Protein DDI1 homolog 1 (ddi-1), Caenorhabditis elegans [Q17569]

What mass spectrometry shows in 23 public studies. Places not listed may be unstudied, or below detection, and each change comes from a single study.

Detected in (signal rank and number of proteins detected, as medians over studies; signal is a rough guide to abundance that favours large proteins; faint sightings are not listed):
- embryo; #780 of 1900 (1 study)
- whole animal; #1600 of 5000 (3 studies, 1600 to 1800)
- whole organism; #1600 of 4100 (6 studies, 1200 to 2300)
- whole body; #1900 of 5200 (6 studies, 1600 to 3200)
- L4 larva; #2200 of 6000 (1 study)
- young adult; #2100 of 5200 (2 studies, 1900 to 2200)
- gonad; #1800 of 2700 (1 study)
- gravid adult; #2200 of 3400 (1 study)

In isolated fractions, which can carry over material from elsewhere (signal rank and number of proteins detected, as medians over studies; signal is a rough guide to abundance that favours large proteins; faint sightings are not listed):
- L4 larva, mitochondria; #1400 of 5900 (1 study)

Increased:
- single whole adult Caenorhabditis elegans worms | adult day 10 vs adult day 1 | 1.7-fold (n=10)
- single whole adult Caenorhabditis elegans worms | adult day 10 vs adult day 5 | 1.9-fold (n=10)
- insoluble protein aggregates from Caenorhabditis elegans | day 6 vs day 0, wild type | 2.6-fold (n=3)
- insoluble fraction of lysate from non-synchronized hsp-17 deletion Caenorhabditis elegans heated at 37 °C | added Sip1 vs no added chaperone | 2.4-fold (n=4)
- whole adult C. elegans worms | day 15 vs day 1 of adulthood, wild type | 2-fold (n=4)
- whole adult Caenorhabditis elegans worms fed E. coli HT115 | adult day 12 vs adult day 2, both control RNAi | 1.6-fold (n=5)
- whole 4-day-old adult Caenorhabditis elegans EG1285 unc-47p::GFP GABAergic reporter worms | 200 µg/mL silica nanoparticles vs water mock control | 1.5-fold (n=6)
- 1-day-old adult Caenorhabditis elegans wild-type worms | cisplatin (300 ug/ml, 6 h) vs untreated | 1.3-fold (n=4)

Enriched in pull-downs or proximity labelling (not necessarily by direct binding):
- streptavidin pull-downs from Caenorhabditis elegans worms | UFD-3 TurboID pull-down vs no TurboID control | quantified only in UFD-3 TurboID (n=3)